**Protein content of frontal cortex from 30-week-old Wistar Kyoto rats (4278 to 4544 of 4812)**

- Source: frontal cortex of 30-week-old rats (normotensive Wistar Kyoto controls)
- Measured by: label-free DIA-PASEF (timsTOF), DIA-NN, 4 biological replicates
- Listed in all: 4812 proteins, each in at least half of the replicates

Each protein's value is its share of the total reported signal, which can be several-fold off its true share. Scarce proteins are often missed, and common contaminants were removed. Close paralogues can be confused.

Gene,Share (ppm)
Adck5,15
Snx18,15
Astn2,15
Peg3,15
Pcsk1,15
Map3k7,15
Edf1,15
Ogfod1,15
Pja2,15
Armc9,15
Zfand6,15
Clpx,15
Tia1,15
Tns3,15
Ncstn,15
Nudcd1,15
Plxna3,15
Cstf3,15
Ighmbp2,15
Kif21b,15
Aagab,15
Rcc1,15
Ubr3,15
Cables1,15
Cherp,15
Rps6ka4,15
Supt6h,15
Rbm15,15
Git2,15
Srsf10,15
Arpp21,15
Sf3a2,15
Fcgrt,15
Map4k4,15
Traf6,15
Fmnl1,15
Lamtor2,15
Agtpbp1,15
Lrrc4c,15
Exosc10,15
Prp4k,15
Fam185a,15
Tnrc6b,15
Cdk8,15
Sec62,15
Ctbp2,15
Qrsl1,15
Acox1,15
Timp2,15
Gjc3,15
Pycr2,15
Tmem63b,15
Dnph1,15
Shpk,15
Xpo5,15
Mrps24,14
Snrpel1,14
Islr2,14
Nyap2,14
Grm8,14
Htra1,14
Ppp2r2b,14
Ppa2,14
Cert1,14
Myh14,14
Ccdc127,14
Slit2,14
Poldip3,14
Tor1a,14
Nrbf2,14
Usp10,14
Nudt19,14
Phka1,14
Osgepl1,14
Fam107b,14
Slc7a2,14
Tbc1d22b,14
Grb10,14
Rskr,14
Dzank1,14
Anapc1,14
Vip,14
Serinc1,14
Carmil1,14
Pja1,14
Mbd3,14
Plcb3,14
Ubtf,14
Depdc5,14
Nup54,14
Cpne8,14
Aoc3,14
Cd48,14
Mrc2,14
Trim36,14
Herc1,14
Ppp1r12b,14
Retreg2,14
Ubxn4,14
Uap1,14
Dop1a,14
AABR07037995.1,14
Tmem222,14
Npl,14
Snrpa1,14
Commd6,14
Crabp1,14
Znfx1,14
AABR07060872.1,14
Nup205,13
Exd2,13
Hikeshi,13
Unc45a,13
Mrpl48,13
Deptor,13
Map4k2,13
Akap1,13
Eif1ad,13
Mrpl16,13
Pex11b,13
Kcnj10,13
Tmem120a,13
Nubpl,13
Gigyf1,13
Dhrs7b,13
Tapbp,13
Nos3,13
Smc3,13
Pcyox1l,13
Atrn,13
Rrm2b,13
Abl2,13
Tmem41b,13
Mlip,13
Scamp2,13
Adcy3,13
Hmgn5,13
Rprd1a,13
N4bp2l2,13
Scrg1,13
AABR07034438.1,13
Hm13,13
Cdc42ep2,13
Lingo2,13
Pds5a,13
Polr2b,13
Grip1,13
Clcc1,13
Samd9,13
Syt6,13
Kctd21,13
Ctcf,13
Prmt7,13
Lmo7,13
Prkag1,13
Tbl1x,13
Oxnad1,13
Zfand5,13
Selenoo,12
Arhgef18,12
Galns,12
LOC679594,12
Galk2,12
Rwdd1,12
Igsf1,12
Ubqln4,12
Eps15,12
RragB,12
Acap3,12
Akr1c9,12
Bzw2,12
Wdr12,12
Lss,12
Lpin2,12
Plrg1,12
Smarca2,12
Mark4,12
Ace,12
Vars2,12
Mtres1,12
Rad50,12
Pld2,12
Ca4,12
Tafa1,12
Pikfyve,12
Shisa9,12
Aamdc,12
Larp4b,12
Tmem63c,12
Rps6ka2,12
Mtif2,12
Rab3ip,12
Nup153,12
Washc1,12
Xdh,12
Lyrm9,12
Ppp1r16a,12
Spon1,12
Nrp2,12
Ptrh2,12
Rnf114,12
Cmc1,12
Pdcd4,12
Itpk1,12
Zfp37,12
Slc25a27,12
RGD1311744,12
Ssrp1,12
Ppil3,12
Rpap1,12
Cic,12
Cdc16,12
Txnl4b,12
LOC100360940,12
Lmbrd1,12
Rims2,12
Cdk5rap3,12
Rnf149,12
Fmnl2,12
Rimbp2,12
Ddo,11
Gdpgp1,11
Tbc1d1,11
Spats2,11
Akt2,11
Kcnab3,11
Slc20a2,11
Col12a1,11
Lyn,11
Ccdc141,11
Mmp17,11
Scaf8,11
Eif3m,11
Alg11,11
Cdh10,11
Phyh,11
Gpat4,11
Igfbp4,11
Xrcc6,11
Rnf112,11
Prrc2b,11
B4gat1,11
Slc7a1,11
Unkl,11
Tmeff2,11
Ap5z1,11
Spast,11
Mid1ip1,11
Snf8,11
Tecpr2,11
Cnot7,11
Mxra8,11
Aar2,11
Edem3,11
Ctsf,11
Adra1b,11
Dlgap1,11
Cnot3,11
Plekha1,11
Flrt3,11
Rhot2,11
Mef2c,11
Rnf34,11
Bicd2,11
Pdcd2l,11
Tmem25,11
Jak1,11